## CACNG2 Voltage-dependent calcium channel gamma-2 subunit in Homo sapiens

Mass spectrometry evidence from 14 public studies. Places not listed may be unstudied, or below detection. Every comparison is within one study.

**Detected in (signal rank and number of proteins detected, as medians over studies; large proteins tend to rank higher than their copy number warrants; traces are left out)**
temporal cortex | rank 1600 of 4800 (2 studies, 1400 to 1700)
white matter | rank 2400 of 6900 (1 study)
cerebellum | rank 1800 of 3500 (4 studies, 1700 to 2200)
occipital cortex | rank 2100 of 3800 (1 study)
hippocampus | rank 2400 of 4800 (1 study)
brain | rank 2900 of 5500 (2 studies, 1600 to 4300)
parietal cortex | rank 2500 of 3700 (1 study)
prefrontal cortex | rank 3800 of 8500 (1 study)
cerebral cortex | rank 3300 of 6200 (2 studies, 2700 to 3800)
medulloblastoma | rank 5700 of 8200 (1 study)
medulloblastoma tumor | rank 5800 of 8300 (1 study)

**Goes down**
laser-microdissected grey matter of temporal cortex from human post-mortem brain | semantic dementia vs non-demented controls | 1.7x (n=22)